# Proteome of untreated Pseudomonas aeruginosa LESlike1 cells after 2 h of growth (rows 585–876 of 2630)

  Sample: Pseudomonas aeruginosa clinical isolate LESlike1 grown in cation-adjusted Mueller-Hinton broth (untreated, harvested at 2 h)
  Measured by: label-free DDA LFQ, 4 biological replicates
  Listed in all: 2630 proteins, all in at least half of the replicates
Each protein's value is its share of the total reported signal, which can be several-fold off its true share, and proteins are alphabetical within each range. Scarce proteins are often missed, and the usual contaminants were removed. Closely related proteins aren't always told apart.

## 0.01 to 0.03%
gene	accession	name
adhC	Q9HY01	S-(hydroxymethyl)glutathione dehydrogenase
aer	Q9I3F6	Methyl-accepting chemotaxis protein Aer
aguA	Q9I6J9	Agmatine deiminase
ahpF	Q9I6Z2	Alkyl hydroperoxide reductase subunit F
algB	P23747	Alginate biosynthesis transcriptional regulatory protein AlgB
algQ	P15275	Transcriptional regulatory protein AlgQ
algR	P26275	Positive alginate biosynthesis regulatory protein
algU	Q06198	RNA polymerase sigma-H factor
ambE	Q9I1H3	AMB antimetabolite synthetase AmbE
amn	Q9HX46	AMP nucleosidase
aotP	O30506	Arginine/ornithine transport ATP-binding protein AotP
argF	P11724	Ornithine carbamoyltransferase, anabolic
argH	P50987	Argininosuccinate lyase
aroB	P34002	3-dehydroquinate synthase
aroC	Q9I344	Chorismate synthase
aruG	P80358	Arginine N-succinyltransferase subunit beta
astB	O50175	N-succinylarginine dihydrolase
atpE	Q9HT15	ATP synthase subunit c
bamE	O68562	Outer membrane protein assembly factor BamE
bdhA	Q9I2A6	3-hydroxybutyrate dehydrogenase
betB	Q9HTJ1	NAD/NADP-dependent betaine aldehyde dehydrogenase
bfmR	Q9HWS7	BfmR
bfmS	Q9HWS6	histidine kinase
ccoO2	Q9I3G1	Cytochrome c oxidase, cbb3-type, CcoO subunit
cheB1	O87125	Protein-glutamate methylesterase/protein-glutamine glutaminase 1
cheY	Q51455	Chemotaxis protein CheY
chpA	Q9I696	Chemotaxis protein CheA
coaC	Q9HTN4	Coenzyme A biosynthesis bifunctional protein CoaBC
cobO	Q9I472	Corrinoid adenosyltransferase
cpoB	G3XDB2	Cell division coordinator CpoB
cycH	Q9I3M9	Cytochrome c-type biogenesis protein CycH
cysB	G3XCU6	Transcriptional regulator CysB
cysG	Q9I0M7	Siroheme synthase
cysM	Q9I526	Cysteine synthase B
cysNC	O50274	Bifunctional enzyme CysN/CysC
dadA1	Q9HTQ0	D-amino acid dehydrogenase 1
dcd	Q9HYC9	dCTP deaminase
ddlB	Q9LCT6	D-alanine--D-alanine ligase B
def	Q9I7A8	Peptide deformylase
dhcA	Q9I2B0	3-oxoadipate CoA-transferase
dnaX	Q9I3I1	DNA polymerase III subunit gamma/tau
dsbC	G3XD17	Thiol:disulfide interchange protein
dxs	Q9KGU7	1-deoxy-D-xylulose-5-phosphate synthase
eco	Q9I088	Ecotin
eda	O68283	2-dehydro-3-deoxy-phosphogluconate aldolase
era	Q9XCX8	GTPase Era
erdR	Q9HY22	Response regulator ErdR
fbp	Q9HU73	Fructose-1,6-bisphosphatase class 1
fdnH	Q9HUZ8	Formate dehydrogenase iron-sulfur subunit
fdx	Q51383	2Fe-2S ferredoxin
fdxA	Q9HY07	Ferredoxin 1
fecA	Q9HXB2	Fe(III) dicitrate transport protein FecA
fgtA	Q9I4N8	Flagellar glycosyl transferase, FgtA
fimL	Q9I2S3	Scaffold protein FimL
fleN	G3XD64	Antiactivator FleN
fliD	Q9K3C5	B-type flagellar hook-associated protein 2
fliM	Q51465	Flagellar motor switch protein FliM
fmt	O85732	Methionyl-tRNA formyltransferase
folC	Q9HZA8	Dihydrofolate synthase/folylpolyglutamate synthase
folD	Q9I2U6	Bifunctional protein FolD
folE2	Q9I351	GTP cyclohydrolase 1 2
folP	Q9HV49	Dihydropteroate synthase
ftsK	Q9I0M3	DNA translocase FtsK
ftsY	Q9I6C1	Signal recognition particle receptor FtsY
fumC1	Q9I587	Fumarate hydratase class II 1
gcvH2	Q9HTX6	Glycine cleavage system H protein 2
glk	Q9HZ46	Glucokinase
glnK	Q9HTR6	Nitrogen regulatory protein P-II 2
gpsA	Q9I3A8	Glycerol-3-phosphate dehydrogenase [NAD(P)+]
grx	Q9HU55	Glutaredoxin
gshB	Q9I697	Glutathione synthetase
hemC	Q60169	Porphobilinogen deaminase
hisA	Q9HU43	1-(5-phosphoribosyl)-5-[(5-phosphoribosylamino)methylideneamino] imidazole-4-carboxamide isomerase
hisB	Q9HU41	Imidazoleglycerol-phosphate dehydratase
hisC2	Q9HZ68	Histidinol-phosphate aminotransferase 2
hisD	Q9HVW9	Histidinol dehydrogenase
hisG	Q9HVW8	ATP phosphoribosyltransferase
hisZ	Q9HUM5	ATP phosphoribosyltransferase regulatory subunit
hscA	Q51382	Chaperone protein HscA homolog
hslO	Q9HTZ6	33 kDa chaperonin
ilvH	Q9HVA1	Acetolactate synthase small subunit
ispB	Q9HVL5	Octaprenyl diphosphate synthase
kynA	Q9I0Q7	Tryptophan 2,3-dioxygenase
ldcA	Q9I2S7	Lysine decarboxylase LdcA
lepB	Q9I5G7	Signal peptidase I
liuD	Q9I299	Biotin carboxylase
lolA	Q9I0M4	Outer-membrane lipoprotein carrier protein
lptH	Q9HVV7	Lipopolysaccharide export system protein LptH
lpxA	Q9X6P4	Acyl-[acyl-carrier-protein]--UDP-N-acetylglucosamine O-acyltransferase
lysA	P19572	Diaminopimelate decarboxylase
maiA	P57109	Maleylacetoacetate isomerase
metH	Q9I2Q2	Methionine synthase
metZ	P55218	O-succinylhomoserine sulfhydrylase
miaB	Q51470	tRNA-2-methylthio-N(6)-dimethylallyladenosine synthase
minE	Q9HYZ5	Cell division topological specificity factor
mmsB	P28811	3-hydroxyisobutyrate dehydrogenase
mnmA	Q9I0L2	tRNA-specific 2-thiouridylase MnmA
moaB2	Q9HZH7	Molybdenum cofactor biosynthesis protein B
mqo1	Q9HYF4	Probable malate:quinone oxidoreductase 1
msbA	Q9HUG8	ATP-dependent lipid A-core flippase
msrA	Q9HUF1	Peptide methionine sulfoxide reductase MsrA
mucA	P38107	Sigma factor AlgU negative regulatory protein
mucB	P38108	Sigma factor AlgU regulatory protein MucB
murC	Q9HW02	UDP-N-acetylmuramate--L-alanine ligase
murD	Q9HVZ9	UDP-N-acetylmuramoylalanine--D-glutamate ligase
murE	Q59650	UDP-N-acetylmuramoyl-L-alanyl-D-glutamate--2,6-diaminopimelate ligase
murF	Q9HVZ7	UDP-N-acetylmuramoyl-tripeptide--D-alanyl-D-alanine ligase
mutS	Q9HY08	DNA mismatch repair protein MutS
nfxB	P32265	HTH-type transcriptional regulator NfxB
nqrC	Q9HZK8	Na(+)-translocating NADH-quinone reductase subunit C
nrdJa	Q9HT76	Vitamin B12-dependent ribonucleotide reductase
nuoB	Q9I0K0	NADH-quinone oxidoreductase subunit B
nuoE	Q9I0J8	NADH-quinone oxidoreductase subunit E
nuoI	Q9I0J4	NADH-quinone oxidoreductase subunit I
nusB	Q9HWX6	Transcription antitermination protein NusB
oprB	Q51485	Porin B
PA0318	Q9I6H3	Fumarylacetoacetase-like C-terminal domain-containing protein
PA0329	Q9I6G2	UPF0339 protein PA0329
PA0371	Q9I6C3	Insulinase family protein
PA0372	Q9I6C2	Probable zinc protease
PA0421	Q9I692	Tryptophan 2-monooxygenase
PA0446	Q9I672	CoA transferase
PA0449	Q9I669	HotDog ACOT-type domain-containing protein
PA0460	Q9I658	DUF2780 domain-containing protein
PA0508	Q9I610	3-methylmercaptopropionyl-CoA dehydrogenase
PA0537	Q9I5Z9	LemA family protein
PA0586	Q9I5V1	SpoVR family protein
PA0937	Q9I521	DUF2058 domain-containing protein
PA0938	Q9I520	Chain-length determining protein
PA0943	Q9I515	Dehydrogenase
PA0946	Q9I512	DUF2066 domain-containing protein
PA0950	Q9I508	Arsenate reductase
PA0959	Q9I500	HIT domain-containing protein
PA1041	Q9I4T3	Probable outer membrane protein
PA1064	Q9I4R0	Lipoprotein
PA1069	Q9I4Q5	Tetratricopeptide repeat protein
PA1076	Q9I4Q3	Acetyl-CoA carboxylase alpha subunit
PA1222	Q9I4B6	Membrane-bound lytic murein transglycosylase A
PA1324	Q9I420	Carboxypeptidase regulatory-like domain-containing protein
PA1344	Q9I400	Probable short-chain dehydrogenase
PA1520	Q9I3J3	Probable transcriptional regulator
PA1579	Q9I3D8	Uncharacterized protein PA1579
PA1624	Q9I398	Uncharacterized protein PA1624
PA1677	Q9I348	Isochorismatase-like domain-containing protein
PA1742	Q9I2Z5	Probable amidotransferase
PA1748	Q9I2Y9	Probable enoyl-CoA hydratase/isomerase
PA1750	Q9I2Y7	Phospho-2-dehydro-3-deoxyheptonate aldolase
PA1828	Q9I2R7	Probable short-chain dehydrogenase
PA1964	Q9I2E0	Probable ATP-binding protein YbiT
PA2197	Q9I1S0	Enoyl reductase (ER) domain-containing protein
PA2321	G3XD53	Gluconokinase
PA2323	Q9I1F5	Probable glyceraldehyde-3-phosphate dehydrogenase
PA2552	Q9I0T2	3-sulfinopropanoyl-CoA desulfinase
PA2554	Q9I0T0	Probable short-chain dehydrogenase
PA2604	Q03268	Uncharacterized protein PA2604
PA2630	Q9I0K8	JmjC domain-containing protein
PA2659	Q9I0H9	PepSY domain-containing protein
PA2665	Q9I0H3	Probable transcriptional regulator
PA2707	Q9I0D5	AAA+ ATPase domain-containing protein
PA2765	Q9I078	Dyp-type peroxidase C-terminal domain-containing protein
PA2770	Q9I073	Uncharacterized isomerase PA2770
PA2805	Q9I038	Chromosome partitioning protein ParA
PA2823	Q9I020	Uncharacterized protein
PA2828	Q9I015	Glutamate-pyruvate aminotransferase AlaA
PA2854	Q9HZZ0	L,D-TPase catalytic domain-containing protein
PA2867	Q9HZX9	Probable chemotaxis transducer
PA2915	Q9HZT2	Metallo-beta-lactamase domain-containing protein
PA2980	Q9HZM4	UPF0434 protein PA2980
PA3004	Q9HZK1	S-methyl-5'-thioinosine phosphorylase
PA3022	Q9HZI4	MOSC domain-containing protein
PA3238	Q9HZ02	Uncharacterized protein
PA3295	Q9HYU8	Probable HIT family protein
PA3302	G3XD52	MaoC-like domain-containing protein
PA3313	Q9HYT1	Solute-binding protein family 3/N-terminal domain-containing protein
PA3356	Q9HYP0	GS catalytic domain-containing protein
PA3435	Q9HYH1	Uncharacterized protein PA3435
PA3440	Q9HYG6	SMc04008-like domain-containing protein
PA3539	Q9HY72	UPF0246 protein PA3539
PA3559	Q9HY58	UDP-glucose 6-dehydrogenase
PA3611	Q9HY15	Secreted protein
PA3614	Q9HY12	MBL fold metallo-hydrolase
PA3641	Q9HXZ0	Probable amino acid permease
PA3672	Q9HXW8	Probable ATP-binding component of ABC transporter
PA3716	Q9HXS5	WG repeat-containing protein
PA3729	Q9HXR3	Flotillin family protein
PA3804	Q9HXJ3	HTH cro/C1-type domain-containing protein
PA3836	Q9HXG8	ABC transporter substrate-binding protein
PA3972	Q9HX44	Probable acyl-CoA dehydrogenase
PA3981	Q9HX38	PhoH-like protein
PA3998	Q9X6V8	UPF0250 protein PA3998
PA4015	Q9HX12	MaoC-like domain-containing protein
PA4068	Q9HWW0	Probable epimerase
PA4163	Q9HWL8	Amidase domain-containing protein
PA4199	Q9HWI2	3-methylmercaptopropionyl-CoA dehydrogenase
PA4322	Q9HW79	AAA+ ATPase domain-containing protein
PA4372	Q9HW30	Imelysin-like domain-containing protein
PA4430	Q9HVY5	Cytochrome b
PA4434	Q9HVY1	Protein tas
PA4454	Q9HVW3	Mce/MlaD domain-containing protein
PA4461	Q9HVV6	Lipopolysaccharide export system ATP-binding protein LptB
PA4474	Q9HVU7	Metalloprotease TldD
PA4504	Q9HVR7	Probable permease of ABC transporter
PA4505	Q9HVR6	ABC-type dipeptide transporter
PA4506	Q9HVR5	ABC-type dipeptide transporter
PA4520	Q9HVQ2	Probable chemotaxis transducer
PA4621	Q9HVH0	Probable oxidoreductase
PA4633	Q9HVF8	Probable chemotaxis transducer
PA4645	Q9HVE7	Probable purine/pyrimidine phosphoribosyl transferase
PA4676	Q9HVB9	Carbonic anhydrase
PA4735	Q9HV64	DUF748 domain-containing protein
PA4880	Q9HUT3	ferroxidase
PA4907	Q9HUQ6	Probable short-chain dehydrogenase
PA4963	Q9HUK2	ABC-type transport auxiliary lipoprotein component domain-containing protein
PA4974	Q9HUJ1	Probable outer membrane protein
PA5146	Q9HU38	AsmA domain-containing protein
PA5209	Q9HTY1	CYTH domain-containing protein
PA5225	Q9HTW5	UPF0149 protein PA5225
PA5232	Q9HTV8	Multidrug resistance protein MdtA-like alpha-helical hairpin domain-containing protein
PA5252	Q9HTU2	Probable ATP-binding protein YheS
PA5257	Q9HTT8	HemY N-terminal domain-containing protein
PA5438	Q9HTC8	Probable transcriptional regulator
PA5475	Q9HT95	Acetyltransferase PA5475
PA5507	Q9HT66	Isochorismatase-like domain-containing protein
PA5518	Q9HT55	Probable potassium efflux transporter
panD	Q9HV68	Aspartate 1-decarboxylase
parE	Q9HUJ8	DNA topoisomerase 4 subunit B
pchE	G3XCV2	Pyochelin synthetase PchE
pchF	Q9HWG4	Pyochelin synthetase PchF
pcnB	Q9HV72	Poly(A) polymerase I
pgi	Q9HV67	Glucose-6-phosphate isomerase
pheA	Q9HZ67	Bifunctional chorismate mutase/prephenate dehydratase
pilF	Q9HXJ2	Type IV pilus assembly protein PilF
pilJ	P42257	Protein PilJ
pilT	P24559	Type IV pilus retractation ATPase PilT
ppiA	Q59641	Peptidyl-prolyl cis-trans isomerase A
ppnP	Q9I3E3	Pyrimidine/purine nucleoside phosphorylase
pqsA	Q9I4X3	Anthranilate--CoA ligase
pqsE	P20581	2-aminobenzoylacetyl-CoA thioesterase
pqsL	Q9HWJ1	Probable FAD-dependent monooxygenase
prfA	P42806	Peptide chain release factor 1
prfC	Q9HXB0	Peptide chain release factor 3
proB	Q9HVL9	Glutamate 5-kinase
psd	Q9HUK8	Phosphatidylserine decarboxylase proenzyme
ptsN	Q9HVV4	Nitrogen regulatory protein
ptsP	G3XD36	phosphoenolpyruvate--protein phosphotransferase
purE	P72157	N5-carboxyaminoimidazole ribonucleotide mutase
purK	P72158	N5-carboxyaminoimidazole ribonucleotide synthase
purU1	Q9HW87	Formyltetrahydrofolate deformylase
putP	Q9I5F5	Sodium/proline symporter
pxpA2	Q9I203	5-oxoprolinase subunit A 2
pyrB	Q59653	Aspartate carbamoyltransferase catalytic subunit
pyrC	P72170	Dihydroorotase
pyrC'	Q51551	Dihydroorotase-like protein
pyrE	P50587	Orotate phosphoribosyltransferase
pyrR	Q9X6W6	Bifunctional protein PyrR
qor	P43903	Quinone oxidoreductase
rbfA	Q9HV56	Ribosome-binding factor A
ribB	Q9HWX4	3,4-dihydroxy-2-butanone 4-phosphate synthase
ribH	Q9HWX5	6,7-dimethyl-8-ribityllumazine synthase
rimO	Q9I541	Ribosomal protein uS12 methylthiotransferase RimO
rlmL	Q9HZG0	Ribosomal RNA large subunit methyltransferase K/L
rluB	Q9HZ55	Ribosomal large subunit pseudouridine synthase B
rmlC	Q9HU21	dTDP-4-dehydrorhamnose 3,5-epimerase
roxR	Q9HVS8	RoxR
rpiA	Q9I6G1	Ribose-5-phosphate isomerase A
rsfS	Q9HX22	Ribosomal silencing factor RsfS
sbcB	Q9HW85	Exodeoxyribonuclease I
selD	Q9I383	Selenide, water dikinase
slyD	Q9I5A3	Peptidyl-prolyl cis-trans isomerase
speA	Q9HUX1	Biosynthetic arginine decarboxylase
speC	Q9HVQ3	ornithine decarboxylase
spuE	Q9I6J0	Spermidine-binding periplasmic protein SpuE
spuF	Q9I6I9	Spermidine/putrescine import ATP-binding protein PotA
tgt	Q9HXH9	Queuine tRNA-ribosyltransferase
thiD	Q9HX41	hydroxymethylpyrimidine kinase
thiG	Q9I6B4	Thiazole synthase
tolR	P50599	Tol-Pal system protein TolR
tpiA	Q9HV51	Triosephosphate isomerase
trmB	Q9I6B3	tRNA (guanine-N(7)-)-methyltransferase
trpB	P07345	Tryptophan synthase beta chain
trpE	P20580	Anthranilate synthase component 1
truB	P72154	tRNA pseudouridine synthase B
tssC1	Q9I748	Type VI secretion system sheath protein TssC1
ung	Q9I5H9	Uracil-DNA glycosylase
UPI000188FCAE	UPI000188FCAE	
UPI000188FE9D	UPI000188FE9D	
UPI000188FFEE	UPI000188FFEE	
UPI000188FFF0	UPI000188FFF0	
UPI00018A58B8	UPI00018A58B8	
upp	Q9HVE6	Uracil phosphoribosyltransferase
wbpM	Q9HZ86	Nucleotide sugar epimerase/dehydratase WbpM
xcpT	Q00514	Type II secretion system core protein G